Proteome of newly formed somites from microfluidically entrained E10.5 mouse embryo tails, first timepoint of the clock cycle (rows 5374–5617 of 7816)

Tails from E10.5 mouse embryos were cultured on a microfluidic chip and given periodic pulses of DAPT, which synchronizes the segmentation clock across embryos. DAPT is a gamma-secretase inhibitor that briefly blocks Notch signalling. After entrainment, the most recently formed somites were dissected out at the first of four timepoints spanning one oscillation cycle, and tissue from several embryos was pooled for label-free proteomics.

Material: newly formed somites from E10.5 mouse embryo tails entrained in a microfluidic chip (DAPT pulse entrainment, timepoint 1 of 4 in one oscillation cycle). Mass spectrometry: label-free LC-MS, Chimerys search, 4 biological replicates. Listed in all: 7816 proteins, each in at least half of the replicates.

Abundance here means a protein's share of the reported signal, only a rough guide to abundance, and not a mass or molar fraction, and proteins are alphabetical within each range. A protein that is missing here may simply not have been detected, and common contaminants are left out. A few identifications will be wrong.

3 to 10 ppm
RIKEN cDNA 8030462N17 gene (8030462N17Rik) [Q0VAW6]; ATP-binding cassette sub-family B member 6 (Abcb6) [Q9DC29]; Mitochondrial potassium channel ATP-binding subunit (Abcb8) [Q9CXJ4]; Tyrosine-protein kinase (Abl2) [F8VQH0]; Cis-aconitate decarboxylase (Acod1) [A0A0R4J027]; Double-stranded RNA-specific adenosine deaminase (Adar) [Q99MU3]; Putative uncharacterized protein (Agpat5) [Q3TDP3]; Akirin-2 (Akirin2) [B1AXD8]; Angiopoietin-related protein 2 (Angptl2) [Q9R045]; Ankyrin-2 (Ank2) [S4R2R5]; ADP-ribosylation factor-related protein 1 (Arfrp1) [Q8BXL7]; Damage-control phosphatase ARMT1 (Armt1) [A6H630]; Aryl hydrocarbon receptor nuclear translocator (Arnt) [P53762]; Argininosuccinate synthase (Ass1) [P16460]; Autophagy-related protein 2 homolog A (Atg2a) [Q6P4T0]; V-type proton ATPase 116 kDa subunit a 4 (Atp6v0a4) [Q920R6]; Ancient ubiquitous protein 1 (Aup1) [Q3U3K9]; Beclin-1 (Becn1) [O88597].
BRD4-interacting chromatin-remodeling complex-associated protein (Bicra) [F8VPZ9]; Bridging integrator 2 (Bin2) [S4R270]; Biogenesis of lysosome-related organelles complex 1 subunit 5 (Bloc1s5) [Q8R015]; Biotinidase (Btd) [A0A0R4J131]; Caspase activity and apoptosis inhibitor 1 (Caap1) [Q8VDY9]; Calcium/calmodulin-dependent protein kinase I (Camk1) [Q3UY68]; Coiled-coil domain-containing protein 134 (Ccdc134) [Q8C7V8]; Cerebral cavernous malformations protein 2 homolog (Ccm2) [Q8K2Y9]; Cyclin-A2 (Ccna2) [P51943]; CD109 antigen (Cd109) [A6MDD3]; Putative uncharacterized protein (Cd36) [Q3TA14]; Codanin-1 (Cdan1) [Q8CC12]; Hsp90 co-chaperone Cdc37-like 1 (Cdc37l1) [Q9CZP7]; Cyclin-dependent kinase 10 (Cdk10) [Q3UMM4]; Threonylcarbamoyladenosine tRNA methylthiotransferase (Cdkal1) [Q91WE6]; DNA replication factor Cdt1 (Cdt1) [Q8R4E9]; CUGBP Elav-like family member 2 (Celf2) [V9GX43]; Putative uncharacterized protein (Cep104) [Q3UE03].
Coiled-coil-helix-coiled-coil-helix domain-containing protein 7 (Chchd7) [Q8K2Q5]; Chondroitin sulfate synthase 2 (Chpf) [Q6IQX7]; Citramalyl-CoA lyase, mitochondrial (Clybl) [Q8R4N0]; CCR4-NOT transcription complex subunit 6-like (Cnot6l) [Q8VEG6]; Cytochrome c oxidase assembly factor 5 (Coa5) [Q99M07]; COMM domain-containing protein 6 (Commd6) [B7ZNP3]; Ubiquinone biosynthesis protein COQ9, mitochondrial (Coq9) [Q8K1Z0]; Beta-catenin-interacting protein 1 (Ctnnbip1) [Q9JJN6]; Cytochrome b5 reductase 4 (Cyb5r4) [Q3TDX8]; Dapper homolog 1 (Dact1) [D3Z5V0]; DDB1- and CUL4-associated factor 11 (Dcaf11) [Q91VU6]; Deoxyguanosine kinase, mitochondrial (Dguok) [Q9QX60]; Dickkopf-related protein 1 (Dkk1) [O54908]; Distal membrane-arm assembly complex protein 1 (Dmac1) [Q9CQ00]; DnaJ homolog subfamily B member 4 (Dnajb4) [Q9D832]; DnaJ homolog subfamily C member 1 (Dnajc1) [Q61712]; Desmoglein-2 (Dsg2) [O55111]; D-aminoacyl-tRNA deacylase 1 (Dtd1) [Q9DD18].
Dysbindin (Dtnbp1) [K3W4R3]; Transcription factor E2F5 (E2f5) [Q61502]; 3-beta-hydroxysteroid-Delta(8),Delta(7)-isomerase (Ebp) [P70245]; Ephrin-B2 (Efnb2) [P52800]; Interferon-induced, double-stranded RNA-activated protein kinase (Eif2ak2) [Q03963]; DNA repair protein-complementing XP-G cells homolog (Ercc5) [E9QM61]; Endothelial cell-selective adhesion molecule (Esam) [Q925F2]; N-acetyltransferase ESCO2 (Esco2) [Q8CIB9]; Protein FAM83D (Fam83d) [Q9D7I8]; F-box and leucine-rich repeat protein 12, isoform CRA_b (Fbxl12) [A0A0R4J1W2]; F-box only protein 28 (Fbxo28) [Q8BIG4]; Fermitin family homolog 3 (Fermt3) [Q8K1B8]; Fibroblast growth factor 8 (Fgf8) [P37237]; Four and a half LIM domains 2, isoform CRA_a (Fhl2) [Q543D7]; Acidic fibroblast growth factor intracellular-binding protein (Fibp) [Q8K2D8]; Fidgetin (Fign) [Q9ERZ6]; Folylpolyglutamate synthase, mitochondrial (Fpgs) [P48760]; Tyrosine-protein kinase FRK (Frk) [Q922K9].
Follistatin-related protein 4 (Fstl4) [Q5STE3]; Frizzled-1 (Fzd1) [O70421]; Lysosomal alpha-glucosidase (Gaa) [P70699]; Growth/differentiation factor 11 (Gdf11) [Q9Z1W4]; Golgin subfamily A member 7 (Golga7) [Q91W53]; Golgi phosphoprotein 3-like (Golph3l) [H3BJ07]; MKIAA1560 protein (Gpam) [Q69ZG4]; Glutamate receptor-interacting protein 1 (Grip1) [Q6GQT7]; Protein-serine/threonine kinase (GRK6) [O70296]; 2-hydroxyacyl-CoA lyase 1 (Hacl1) [Q9QXE0]; Haloacid dehalogenase-like hydrolase domain-containing protein 3 (Hdhd3) [Q9CYW4]; Heme-binding protein 2 (Hebp2) [Q9WU63]; Protein Hikeshi (Hikeshi) [Q9DD02]; 11-beta-hydroxysteroid dehydrogenase type 2 (Hsd11b2) [P51661]; Hydroxysteroid dehydrogenase-like protein 2 (Hsdl2) [Q2TPA8]; Heat shock transcription factor 1 gammaalpha isoform (Hsf1) [A0A075F6C2]; Heat shock factor protein 2 (Hsf2) [P38533]; Heat shock protein beta-8 (Hspb8) [Q9JK92].
Serine protease HTRA1 (Htra1) [Q9R118]; Iron-sulfur cluster assembly factor IBA57, mitochondrial (Iba57) [Q8CAK1]; Interferon-related developmental regulator 2 (Ifrd2) [Q9D8U0]; DNA-binding protein SMUBP-2 (Ighmbp2) [A0A0B4J1E3]; Putative uncharacterized protein (Impa2) [Q3TC14]; Inhibitor of growth protein 1 (Ing1) [Q9QXV3]; JmjC domain-containing protein 8 (Jmjd8) [Q3TA59]; Putative uncharacterized protein (Kat2a) [Q3UM02]; Histone acetyltransferase KAT5 (Kat5) [Q8CHK4]; Katanin p80 WD40 repeat-containing subunit B1 (Katnb1) [Q8BG40]; Lysine-specific demethylase 4A (Kdm4a) [Q8BW72]; Kinesin-like protein KIF18B (Kif18b) [Q6PFD6]; Kelch-like protein 25 (Klhl25) [Q8R2P1]; Ladinin-1 (Lad1) [P57016]; Leucine-rich repeat-containing G-protein coupled receptor 4 (Lgr4) [A2ARI4]; Lipoyl synthase, mitochondrial (Lias) [Q8CCZ4]; Protein lin-9 homolog (Lin9) [A0A0A6YVZ7]; LIM and cysteine-rich domains 1 (Lmcd1) [Q3TVW6].
Lipase maturation factor 2 (Lmf2) [Q8C3X8]; Endothelial differentiation, lysophosphatidic acid G-protein-coupled receptor, 2, isoform CRA_b (Lpar1) [Q544V2]; Leucine-rich repeats and immunoglobulin-like domains protein 3 (Lrig3) [Q6P1C6]; U6 snRNA-associated Sm-like protein LSm1 (Lsm1) [Q544C9]; Tyrosine-protein kinase (Lyn) [Q3TCS3]; Lysophospholipase-like protein 1 (Lyplal1) [E9QLB2]; Repressor of RNA polymerase III transcription MAF1 homolog (Maf1) [Q9D0U6]; Melanoma antigen, family E, 2 (Magee2) [Q52KG3]; Mitochondrial assembly of ribosomal large subunit protein 1 (Malsu1) [Q9CWV0]; Meiosis regulator and mRNA stability factor 1 (Marf1) [Q8BJ34]; MCG125361, isoform CRA_a (Mb21d2) [D3Z742]; Methyl-CpG-binding domain protein 2 (Mbd2) [Q9Z2E1]; Mediator of RNA polymerase II transcription subunit 19 (Med19) [Q8C1S0]; Mediator of RNA polymerase II transcription subunit 28 (Med28) [Q920D3]; Methyltransferase-like 26 (Mettl26) [Q9DCS2]; Major facilitator superfamily domain-containing protein 10 (Mfsd10) [Q9D2V8]; Mitochondrial genome maintenance exonuclease 1 (Mgme1) [Q9CXC3]; E3 ubiquitin-protein ligase Midline-1 (Mid1) [O70583].
Protein MIS12 homolog (Mis12) [Q9CY25]; Large ribosomal subunit protein bL34m (Mrpl34) [Q99N91]; Large ribosomal subunit protein mL51 (Mrpl51) [Q9CPY1]; Small ribosomal subunit protein bS18m (Mrps18c) [Q8R2L5]; Small ribosomal subunit protein mS33 (Mrps33) [Q9D2R8]; E3 ubiquitin-protein ligase MSL2 (Msl2) [Q69ZF8]; Methylenetetrahydrofolate reductase (Mthfr) [A2A7F7]; Phosphatidylinositol-3,5-bisphosphate 3-phosphatase MTMR4 (Mtmr4) [Q91XS1]; NAD kinase (Nadk) [P58058]; NADH dehydrogenase (Ubiquinone) 1 alpha subcomplex, 1 (Ndufa1) [Q545K0]; Serine/threonine-protein kinase Nek6 (Nek6) [Q9ES70]; Nuclear factor of activated T-cells, cytoplasmic 4 (Nfatc4) [Q8K120]; Putative uncharacterized protein (Nqo2) [Q9CVF5]; Nurim (Nrm) [Q8VC65]; FMR1-interacting protein NUFIP1 (Nufip1) [Q9QXX8]; Out at first protein homolog (Oaf) [Q8QZR4]; Outer dense fiber protein 2 (Odf2) [A3KGV1]; Oxysterol-binding protein-related protein 8 (Osbpl8) [B9EJ86].
Probable proline--tRNA ligase, mitochondrial (Pars2) [A8Y5T6]; Poly(rC)-binding protein 3 (Pcbp3) [P57722]; Protocadherin gamma C3 (Pcdhgc3) [Q91XX1]; Protein-L-isoaspartate O-methyltransferase domain-containing protein 2 (Pcmtd2) [Q8BHD8]; Peroxisomal membrane protein PEX13 (Pex13) [Q9D0K1]; Protein-glucosylgalactosylhydroxylysine glucosidase (Pgghg) [Q8BP56]; Pyroglutamyl-peptidase 1 (Pgpep1) [Q9ESW8]; Protein inhibitor of activated STAT 1 (Pias1) [Q2M4G9]; E3 SUMO-protein ligase PIAS2 (Pias2) [Q8C5D8]; GPI-anchor transamidase (Pigk) [Q8BL63]; Phosphatidylinositol 4,5-bisphosphate 3-kinase catalytic subunit alpha isoform (Pik3ca) [P42337]; Podocalyxin (Podxl) [Q9R0M4]; DNA-directed RNA polymerases I, II, and III subunit RPABC4 (Polr2k) [Q8BFX0]; DNA-directed RNA polymerase (Polrmt) [Q3U3J3]; Protein phosphatase 1 regulatory subunit 37 (Ppp1r37) [Q8BKR5]; Putative uncharacterized protein (Prkab1) [Q3U5I9]; Putative protein arginine N-methyltransferase 9 (Prmt9) [F8WIU7]; Mitochondrial ribonuclease P catalytic subunit (Prorp) [Q8JZY4].
Tyrosine-protein phosphatase non-receptor type 14 (Ptpn14) [Q62130]; 6-pyruvoyl tetrahydrobiopterin synthase (Pts) [Q9R1Z7]; Pygopus 2 (Pygo2) [Q80V76]; Uncharacterized protein KIAA1143 homolog (Q8K039); Putative uncharacterized protein (Rab28) [Q3TWY9]; Retinoic acid early-inducible protein 1-delta (Raet1d) [Q9JI58]; CRK SH3-binding GNRP (Rapgef1) [Q3UHC1]; Required for excision 1-B domain-containing protein (Rex1bd) [Q9CYZ6]; Refilin-B (Rflnb) [Q5SVD0]; RAB6A-GEF complex partner protein 2 (Rgp1) [Q8BHT7]; RAD50-interacting protein 1 (Rint1) [Q8BZ36]; Putative uncharacterized protein (Riok3) [Q3V2R6]; RNA ligase 1 (Rlig1) [Q8BHN7]; Regulator of microtubule dynamics protein 1 (Rmdn1) [Q9DCV4]; Protein XRP2 (Rp2) [Q9EPK2]; Mitochondrial mRNA pseudouridine synthase Rpusd3 (Rpusd3) [Q14AI6]; S phase cyclin A-associated protein in the ER (Scaper) [F8VQ70]; Stromal cell-derived factor 2 (Sdf2) [A0A0R4IZW9].
Thioredoxin reductase-like selenoprotein T (Selenot) [P62342]; Semaphorin-3A (Sema3a) [O08665]; Semaphorin-3E (Sema3e) [P70275]; SH3 and multiple ankyrin repeat domains protein 3 (Shank3) [A0A0A0MQD5]; SH2 domain-containing adapter protein F (Shf) [A2AQ87]; Protein Shroom4 (Shroom4) [Q1W617]; Sigma non-opioid intracellular receptor 1 (Sigmar1) [O55242]; Nucleotide exchange factor SIL1 (Sil1) [Q9EPK6]; Solute carrier family 12 member 4 (Slc12a4) [F8WIJ0]; Sodium-coupled neutral amino acid symporter 1 (Slc38a1) [Q8K2P7]; Zinc transporter ZIP6 (Slc39a6) [Q8C145]; Nonsense-mediated mRNA decay factor SMG5 (Smg5) [Q6ZPY2]; Survival motor neuron protein (Smn1) [P97801]; snRNA-activating protein complex subunit 4 (Snapc4) [A2AIV6]; SNARE-associated protein Snapin (Snapin) [Q3UY32]; Sortilin-related receptor (Sorl1) [O88307]; Transcription factor SOX-2 (Sox2) [P48432]; SPATS2-like protein (Spats2l) [E9PVQ3].
Putative uncharacterized protein (Sphk2) [Q3U912]; Sterol regulatory element-binding protein 2 (Srebf2) [Q3U1N2]; Stard10 protein (Stard10) [Q66JR2]; Stim2 protein (Stim2) [B2RQE3]; Serine/threonine-protein kinase 38-like (Stk38l) [Q7TSE6]; Coiled-coil domain containing 23, isoform CRA_c (Svbp) [A2A7P9]; Synaptojanin-1 (Synj1) [D3Z656]; Transmembrane anterior posterior transformation protein 1 (Tapt1) [Q4VBD2]; TBC1 domain family member 1 (Tbc1d1) [Q60949]; TBC1 domain family member 10A (Tbc1d10a) [Q5SPX8]; TRPM8 channel-associated factor 2 (Tcaf2) [Q921K8]; MCG3705, isoform CRA_c (Tfdp1) [Q3V3X3]; Thrombospondin 4 (Thbs4) [B2RTL6]; T-cell lymphoma invasion and metastasis 1 (Tiam1) [G3UWG2]; Transducin-like enhancer protein 1 (Tle1) [Q5SQA3]; Expressed sequence AI316787 (Tmem199) [B2RV69]; UbiE1 (Tmt1a) [Q1XG79]; E3 ubiquitin-protein ligase Topors (Topors) [Q80Z37].
Torsin-1B (Tor1b) [Q9ER41]; Tripartite motif-containing protein 59 (Trim59) [Q922Y2]; tRNA-splicing endonuclease subunit Sen2 (Tsen2) [Q6P7W5]; Tetratricopeptide repeat protein 14 (Ttc14) [Q9CSP9]; TELO2-interacting protein 2 (Tti2) [Q8BGV4]; Twist-related protein 1 (Twist1) [P26687]; NEDD8-conjugating enzyme UBE2F (Ube2f) [Q9CY34]; Ubiquitin-conjugating enzyme E2 T (Ube2t) [Q9CQ37]; Putative uncharacterized protein (Ulk1) [Q3UFT4]; MCG3697, isoform CRA_c (Upf3a) [Q3ULJ3]; Ubiquitin carboxyl-terminal hydrolase 1 (Usp1) [Q8BJQ2]; Ubiquitin carboxyl-terminal hydrolase 40 (Usp40) [Q8BWR4]; UDP-glucuronic acid decarboxylase 1 (Uxs1) [Q91XL3]; Protein N-lysine methyltransferase METTL21D (Vcpkmt) [Q8C436]; Putative uncharacterized protein (Vgll4) [Q3TQI9]; Putative uncharacterized protein (Vhl) [Q3TTE7]; Villin-1 (Vil1) [Q62468]; Villin-like protein (Vill) [G5E8C6].
Putative uncharacterized protein (Wbp2) [Q9DBP6]; WD repeat and FYVE domain-containing protein 2 (Wdfy2) [Q8BUB4]; WD repeat domain phosphoinositide-interacting protein 4 (Wdr45) [Q91VM3]; WD repeat-containing protein 7 (Wdr7) [Q920I9]; Putative uncharacterized protein (Zbtb14) [Q544H8]; Protein zer-1 homolog (Zer1) [Q80ZJ6]; AN1-type zinc finger protein 1 (Zfand1) [Q8BFR6]; Zinc finger protein ZIC 3 (Zic3) [Q62521]; Zinc finger protein 260 (Znf260) [Q62513]; Zinc finger HIT domain-containing protein 2 (Znhit2) [Q9QY66].